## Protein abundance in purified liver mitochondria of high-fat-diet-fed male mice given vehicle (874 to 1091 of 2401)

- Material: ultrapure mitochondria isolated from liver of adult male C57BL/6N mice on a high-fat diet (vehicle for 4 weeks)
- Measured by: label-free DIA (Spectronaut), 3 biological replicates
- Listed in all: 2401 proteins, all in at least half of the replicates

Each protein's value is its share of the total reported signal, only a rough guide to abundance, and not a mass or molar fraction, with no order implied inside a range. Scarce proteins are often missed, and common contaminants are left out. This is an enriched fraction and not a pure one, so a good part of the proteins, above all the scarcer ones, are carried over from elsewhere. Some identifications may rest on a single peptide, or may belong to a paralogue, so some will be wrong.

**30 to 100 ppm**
- Abcd2 ATP-binding cassette sub-family D member 2 — usual location: peroxisome
- Abhd16a Phosphatidylserine lipase ABHD16A — usual location: membrane
- Acnat2 Acyl-coenzyme A amino acid N-acyltransferase 2 — usual location: peroxisome
- Afg1l AFG1-like ATPase — usual location: mitochondrion
- Afg3l1 Mitochondrial inner membrane m-AAA protease component AFG3L1 — usual location: mitochondrion
- Agk Acylglycerol kinase, mitochondrial — usual location: mitochondrion
- Agpat2 1-acyl-sn-glycerol-3-phosphate acyltransferase beta — usual location: endoplasmic reticulum
- Agpat3 1-acyl-sn-glycerol-3-phosphate acyltransferase gamma — usual location: endoplasmic reticulum and nucleus
- Aldoa Fructose-bisphosphate aldolase A — usual location: cytoplasm and myofibril
- Ap1m2 AP-1 complex subunit mu-2 — usual location: Golgi and cytoplasmic vesicle
- Apoa2 Apolipoprotein A-II — usual location: secreted
- Apoh Beta-2-glycoprotein 1 — usual location: secreted
- Asgr1 Asialoglycoprotein receptor 1 — usual location: membrane
- Atox1 Copper transport protein ATOX1
- Atp13a1 Endoplasmic reticulum transmembrane helix translocase — usual location: endoplasmic reticulum
- Aurkaip1 Small ribosomal subunit protein mS38 — usual location: mitochondrion and nucleus
- C4b Complement C4-B — usual location: secreted and cell surface
- Calu Calumenin — usual location: endoplasmic reticulum and Golgi
- Cbr1 Carbonyl reductase [NADPH] 1 — usual location: cytoplasm
- Ccdc47 PAT complex subunit CCDC47 — usual location: endoplasmic reticulum and rough endoplasmic reticulum membrane
- Ccdc51 Mitochondrial potassium channel — usual location: mitochondrion
- Ccdc90b Coiled-coil domain-containing protein 90B, mitochondrial — usual location: mitochondrion
- Cct7 T-complex protein 1 subunit eta — usual location: cytoplasm
- Cdk5rap3 CDK5 regulatory subunit-associated protein 3 — usual location: endoplasmic reticulum and cytoplasm
- Chchd1 Small ribosomal subunit protein mS37 — usual location: mitochondrion and nucleus
- Chchd10 Coiled-coil-helix-coiled-coil-helix domain-containing 10
- Cmc1 COX assembly mitochondrial protein homolog — usual location: mitochondrion
- Coa6 Cytochrome c oxidase assembly factor 6 homolog — usual location: mitochondrion
- Coq10a Coenzyme Q10A
- Coq4 Ubiquinone biosynthesis protein COQ4 homolog, mitochondrial — usual location: mitochondrion
- Cox17 Cytochrome c oxidase copper chaperone — usual location: mitochondrion and cytoplasm
- Cox7a2l Cytochrome c oxidase subunit 7A2-like, mitochondrial — usual location: mitochondrion
- Ctsa Lysosomal protective protein — usual location: lysosome
- Ctsc Dipeptidyl peptidase 1 — usual location: lysosome
- Ctsf Cathepsin F — usual location: lysosome
- Cyp3a11 Cytochrome P450 3A11 — usual location: endoplasmic reticulum and microsome membrane
- Cyp3a25 Cytochrome P450 3A25 — usual location: endoplasmic reticulum and microsome membrane
- Dap3 Small ribosomal subunit protein mS29 — usual location: mitochondrion
- Ddrgk1 DDRGK domain-containing protein 1 — usual location: endoplasmic reticulum
- Ddt D-dopachrome decarboxylase — usual location: cytoplasm
- Dhrs7 Dehydrogenase/reductase SDR family member 7 — usual location: endoplasmic reticulum
- Dhrs7b Dehydrogenase/reductase SDR family member 7B — usual location: endoplasmic reticulum
- Dmac1 Distal membrane-arm assembly complex protein 1 — usual location: mitochondrion
- Dnlz DNL-type zinc finger protein — usual location: mitochondrion
- Dpp7 Dipeptidyl peptidase 2 — usual location: lysosome and cytoplasmic vesicle
- Dynll2 Dynein light chain 2, cytoplasmic — usual location: cytoplasm and cytoskeleton
- Elovl2 Very long chain fatty acid elongase 2 — usual location: endoplasmic reticulum
- Emc1 ER membrane protein complex subunit 1 — usual location: endoplasmic reticulum
- Emc4 ER membrane protein complex subunit 4 — usual location: endoplasmic reticulum
- Emc8 ER membrane protein complex subunit 8 — usual location: endoplasmic reticulum
- Eno1 Alpha-enolase — usual location: cytoplasm and cell membrane
- Erlin2 Erlin-2 — usual location: endoplasmic reticulum
- Fam210a Protein FAM210A — usual location: membrane and mitochondrion
- Fam210b Protein FAM210B, mitochondrial — usual location: mitochondrion
- Fasn Fatty acid synthase — usual location: cytoplasm and melanosome
- Fdx2 Ferredoxin-2, mitochondrial — usual location: mitochondrion
- Fgb Fibrinogen beta chain — usual location: secreted
- Fhit Bis(5'-adenosyl)-triphosphatase — usual location: cytoplasm and nucleus
- Fkbp11 Peptidyl-prolyl cis-trans isomerase FKBP11 — usual location: membrane
- Fndc3a Fibronectin type-III domain-containing protein 3A — usual location: Golgi
- Gdi2 Rab GDP dissociation inhibitor beta — usual location: cytoplasm and membrane
- Gfm2 Ribosome-releasing factor 2, mitochondrial — usual location: mitochondrion
- Glo1 Lactoylglutathione lyase
- Gm2a Ganglioside GM2 activator — usual location: lysosome
- Gpx4 Phospholipid hydroperoxide glutathione peroxidase GPX4 — usual location: mitochondrion and cytoplasm
- Grn Progranulin — usual location: secreted and lysosome
- Gucy2g Guanylate cyclase 2G — usual location: cell membrane
- H1-2/H1-3 Histone H1.2 — usual location: nucleus and chromosome
- H2-Q10 H-2 class I histocompatibility antigen, Q10 alpha chain — usual location: membrane
- H3-5/H3c1/H3c2/… Histone H3.3C — usual location: nucleus and chromosome
- Haao 3-hydroxyanthranilate 3,4-dioxygenase — usual location: cytoplasm and cytosol
- Higd1a HIG1 domain family member 1A, mitochondrial — usual location: mitochondrion
- Hm13 Signal peptide peptidase — usual location: endoplasmic reticulum and membrane
- Hrg Histidine-rich glycoprotein — usual location: secreted
- Hsd17b11 Estradiol 17-beta-dehydrogenase 11 — usual location: endoplasmic reticulum and lipid droplet
- Hsd17b6 17-beta-hydroxysteroid dehydrogenase type 6 — usual location: microsome membrane and early endosome membrane
- Hsd3b7 3 beta-hydroxysteroid dehydrogenase type 7 — usual location: endoplasmic reticulum
- Iah1 Isoamyl acetate-hydrolyzing esterase 1 homolog
- Iba57 Iron-sulfur cluster assembly factor IBA57, mitochondrial — usual location: mitochondrion
- Ide Insulin-degrading enzyme
- Iyd Iodotyrosine deiodinase 1 — usual location: cell membrane and cytoplasmic vesicle membrane
- Krt18 Keratin, type I cytoskeletal 18 — usual location: nucleus and cytoplasm
- Krt8 Keratin, type II cytoskeletal 8 — usual location: cytoplasm and nucleus
- Lipa Lysosomal acid lipase/cholesteryl ester hydrolase — usual location: lysosome
- Lmf1 Lipase maturation factor 1 — usual location: endoplasmic reticulum
- Lpcat3 Lysophospholipid acyltransferase 5 — usual location: endoplasmic reticulum
- Lypla2 Acyl-protein thioesterase 2 — usual location: cytoplasm
- Man1a1 Mannosyl-oligosaccharide 1,2-alpha-mannosidase IA — usual location: Golgi
- Man2a1 Alpha-mannosidase 2 — usual location: Golgi
- Man2b1 Lysosomal alpha-mannosidase — usual location: lysosome
- Mcfd2 Multiple coagulation factor deficiency protein 2 homolog — usual location: endoplasmic reticulum and Golgi
- Mettl26 Methyltransferase-like 26
- Mia2 Melanoma inhibitory activity protein 2 — usual location: endoplasmic reticulum
- Mia3 Transport and Golgi organization protein 1 homolog — usual location: endoplasmic reticulum
- Micos10 MICOS complex subunit Mic10 — usual location: mitochondrion
- Mif Macrophage migration inhibitory factor — usual location: secreted and cytoplasm
- Miga2 Mitoguardin 2 — usual location: mitochondrion
- Mipep Mitochondrial intermediate peptidase — usual location: mitochondrion
- Mrpl1 Large ribosomal subunit protein uL1m — usual location: mitochondrion
- Mrpl11 Large ribosomal subunit protein uL11m — usual location: mitochondrion
- Mrpl14 Large ribosomal subunit protein uL14m — usual location: mitochondrion
- Mrpl15 Large ribosomal subunit protein uL15m — usual location: mitochondrion
- Mrpl18 Large ribosomal subunit protein uL18m — usual location: mitochondrion
- Mrpl19 Large ribosomal subunit protein bL19m — usual location: mitochondrion
- Mrpl21 Large ribosomal subunit protein bL21m — usual location: mitochondrion
- Mrpl22 Large ribosomal subunit protein uL22m — usual location: mitochondrion
- Mrpl27 Large ribosomal subunit protein bL27m — usual location: mitochondrion
- Mrpl34 Large ribosomal subunit protein bL34m — usual location: mitochondrion
- Mrpl39 Large ribosomal subunit protein mL39 — usual location: mitochondrion
- Mrpl40 Large ribosomal subunit protein mL40 — usual location: mitochondrion
- Mrpl41 Large ribosomal subunit protein mL41 — usual location: mitochondrion
- Mrpl44 Large ribosomal subunit protein mL44 — usual location: mitochondrion
- Mrpl45 Large ribosomal subunit protein mL45 — usual location: mitochondrion
- Mrpl46 Large ribosomal subunit protein mL46 — usual location: mitochondrion
- Mrpl47 Large ribosomal subunit protein uL29m — usual location: mitochondrion
- Mrpl50 Large ribosomal subunit protein mL50 — usual location: mitochondrion
- Mrpl53 Large ribosomal subunit protein mL53 — usual location: mitochondrion
- Mrps10 Small ribosomal subunit protein uS10m — usual location: mitochondrion
- Mrps15 Small ribosomal subunit protein uS15m — usual location: mitochondrion
- Mrps21 Small ribosomal subunit protein bS21m — usual location: mitochondrion
- Mrps25 Small ribosomal subunit protein mS25 — usual location: mitochondrion
- Mrps26 Small ribosomal subunit protein mS26 — usual location: mitochondrion
- Mrps28 Small ribosomal subunit protein bS1m — usual location: mitochondrion
- Mrps31 Small ribosomal subunit protein mS31 — usual location: mitochondrion
- Mrps6 Small ribosomal subunit protein bS6m — usual location: mitochondrion
- Mrps7 Small ribosomal subunit protein uS7m — usual location: mitochondrion
- Mtco1 Cytochrome c oxidase subunit 1 — usual location: mitochondrion
- Mthfs 5-formyltetrahydrofolate cyclo-ligase — usual location: cytoplasm
- Mup17 Major urinary protein 17 — usual location: secreted
- Naga Alpha-N-acetylgalactosaminidase — usual location: lysosome
- Ndufa11 NADH dehydrogenase [ubiquinone] 1 alpha subcomplex subunit 11 — usual location: mitochondrion
- Ndufa3 NADH dehydrogenase [ubiquinone] 1 alpha subcomplex subunit 3 — usual location: mitochondrion
- Ndufaf4 NADH dehydrogenase [ubiquinone] 1 alpha subcomplex assembly factor 4 — usual location: mitochondrion and membrane
- Nipsnap2 Protein NipSnap homolog 2 — usual location: mitochondrion and cytoplasm
- Nlrx1 NLR family member X1 — usual location: mitochondrion
- Npc2 NPC intracellular cholesterol transporter 2 — usual location: secreted and endoplasmic reticulum
- Pa2g4 Proliferation-associated protein 2G4 — usual location: cytoplasm and nucleus
- Pah Phenylalanine-4-hydroxylase
- Paqr9 Membrane progesterone receptor epsilon — usual location: cell membrane
- Pcyox1 Prenylcysteine oxidase 1 — usual location: lysosome
- Pdk1 [Pyruvate dehydrogenase (acetyl-transferring)] kinase isozyme 1, mitochondrial — usual location: mitochondrion
- Pdzk1 Na(+)/H(+) exchange regulatory cofactor NHE-RF3 — usual location: membrane and cell membrane
- Pex12 Peroxisome assembly protein 12 — usual location: peroxisome
- Pex13 Peroxisomal membrane protein PEX13 — usual location: peroxisome
- Pex5 Peroxisomal targeting signal 1 receptor — usual location: cytoplasm and cytosol
- Pigbos1 Pigb opposite strand 1
- Pik3c2a Phosphatidylinositol 4-phosphate 3-kinase C2 domain-containing subunit alpha — usual location: cell membrane and cytoplasmic vesicle
- Pisd Phosphatidylserine decarboxylase proenzyme, mitochondrial — usual location: mitochondrion and cytoplasm
- Pla2g12b Group XIIB secretory phospholipase A2-like protein — usual location: secreted
- Plg Plasminogen — usual location: secreted
- Pnpo Pyridoxine-5'-phosphate oxidase
- Ppm1k Protein phosphatase Mn(2+)-dependent 1K — usual location: mitochondrion
- Ptpmt1 Phosphatidylglycerophosphatase and protein-tyrosine phosphatase 1 — usual location: mitochondrion
- Pxmp4 Peroxisomal membrane protein 4 — usual location: peroxisome
- Rab18 Ras-related protein Rab-18 — usual location: endoplasmic reticulum and Golgi
- Rab24 Ras-related protein Rab-24 — usual location: cytoplasm and cytosol
- Rab2a Ras-related protein Rab-2A — usual location: endoplasmic reticulum and melanosome
- Rab5a Ras-related protein Rab-5A — usual location: cell membrane and early endosome membrane
- Rab5b Ras-related protein Rab-5B — usual location: cell membrane and early endosome membrane
- Rac1 Ras-related C3 botulinum toxin substrate 1 — usual location: cell membrane and melanosome
- Rap1b Ras-related protein Rap-1b — usual location: cell membrane and cytoplasm
- Rars2 Probable arginine--tRNA ligase, mitochondrial — usual location: mitochondrion
- Rdh13 Retinol dehydrogenase 13 — usual location: mitochondrion
- Rexo2 Oligoribonuclease, mitochondrial — usual location: mitochondrion and cytoplasm
- Rps14 Small ribosomal subunit protein uS11 — usual location: cytoplasm and nucleus
- Rps15a Small ribosomal subunit protein uS8 — usual location: cytoplasm and nucleus
- Rps18 Small ribosomal subunit protein uS13 — usual location: cytoplasm
- Rps2 Small ribosomal subunit protein uS5 — usual location: cytoplasm and nucleus
- Rps25 Small ribosomal subunit protein eS25 — usual location: cytoplasm
- Rps26 Small ribosomal subunit protein eS26 — usual location: cytoplasm and cytosol
- Rps27l Small ribosomal subunit protein eS27-like
- Rps3 Small ribosomal subunit protein uS3 — usual location: cytoplasm and nucleus
- Rps4x Small ribosomal subunit protein eS4 — usual location: cytoplasm and nucleus
- Sar1b Small COPII coat GTPase SAR1B — usual location: endoplasmic reticulum and Golgi
- Scarb1 Scavenger receptor class B member 1 — usual location: cell membrane and membrane
- Sdf2l1 Stromal cell-derived factor 2-like protein 1 — usual location: endoplasmic reticulum
- Sdhaf4 Succinate dehydrogenase assembly factor 4, mitochondrial — usual location: mitochondrion
- Sec11a Signal peptidase complex catalytic subunit SEC11A — usual location: endoplasmic reticulum
- Sec62 Translocation protein SEC62 — usual location: endoplasmic reticulum
- Selenbp2 Selenium-binding protein 2 — usual location: nucleus and cytoplasm
- Serhl Serine hydrolase-like protein — usual location: cytoplasm and perinuclear region
- Slc10a1 Hepatic sodium/bile acid cotransporter — usual location: cell membrane
- Slc25a16 Solute carrier family 25 member 16 — usual location: mitochondrion
- Slc25a46 Mitochondrial outer membrane protein SLC25A46 — usual location: mitochondrion
- Slc2a2 Solute carrier family 2, facilitated glucose transporter member 2 — usual location: cell membrane
- Slc38a3 Sodium-coupled neutral amino acid transporter 3 — usual location: cell membrane and basolateral cell membrane
- Slc39a7 Zinc transporter SLC39A7 — usual location: endoplasmic reticulum and Golgi
- Smim20 Small integral membrane protein 20 — usual location: mitochondrion and secreted
- Spg7 Mitochondrial inner membrane m-AAA protease component paraplegin — usual location: mitochondrion
- Spryd4 SPRY domain-containing protein 4
- Sptbn2 Spectrin beta chain
- Stim1 Stromal interaction molecule 1 — usual location: cell membrane and endoplasmic reticulum
- Stom Stomatin — usual location: cell membrane and cytoplasm
- Stt3b Dolichyl-diphosphooligosaccharide--protein glycosyltransferase subunit STT3B — usual location: endoplasmic reticulum
- Supv3l1 ATP-dependent RNA helicase SUPV3L1, mitochondrial — usual location: nucleus and mitochondrion
- Surf1 Surfeit locus protein 1 — usual location: mitochondrion
- Surf4 Surfeit locus protein 4 — usual location: endoplasmic reticulum and Golgi
- Tars2 Threonine--tRNA ligase, mitochondrial — usual location: mitochondrion
- Tbl2 Transducin beta-like protein 2
- Tbrg4 FAST kinase domain-containing protein 4 — usual location: mitochondrion
- Tdrd7 Tudor domain-containing protein 7 — usual location: cytoplasm
- Timmdc1 Complex I assembly factor TIMMDC1, mitochondrial — usual location: mitochondrion
- Tmed4 Transmembrane emp24 domain-containing protein 4 — usual location: endoplasmic reticulum
- Tmem11 Transmembrane protein 11, mitochondrial — usual location: mitochondrion
- Tmem30a Cell cycle control protein 50A — usual location: membrane and cell membrane
- Tmx1 Thioredoxin-related transmembrane protein 1 — usual location: endoplasmic reticulum and mitochondrion
- Tomm7 Mitochondrial import receptor subunit TOM7 homolog — usual location: mitochondrion
- Tpi1 Triosephosphate isomerase — usual location: cytoplasm
- Tpp1 Tripeptidyl-peptidase 1 — usual location: lysosome and melanosome
- Trmt10c tRNA methyltransferase 10 homolog C — usual location: mitochondrion
- Tstd3 Thiosulfate sulfurtransferase/rhodanese-like domain-containing protein 3
- Tubb5 Tubulin beta-5 chain — usual location: cytoplasm and cytoskeleton
- Txndc12 Thioredoxin domain-containing protein 12 — usual location: endoplasmic reticulum
- Ufl1 E3 UFM1-protein ligase 1 — usual location: endoplasmic reticulum and cytoplasm
- Uqcr11 Cytochrome b-c1 complex subunit 10 — usual location: mitochondrion
- Vcl Vinculin — usual location: cell membrane and cell junction
- Vma21 Vacuolar ATPase assembly integral membrane protein Vma21 — usual location: endoplasmic reticulum and cytoplasmic vesicle
- Vtn Vitronectin — usual location: secreted and extracellular space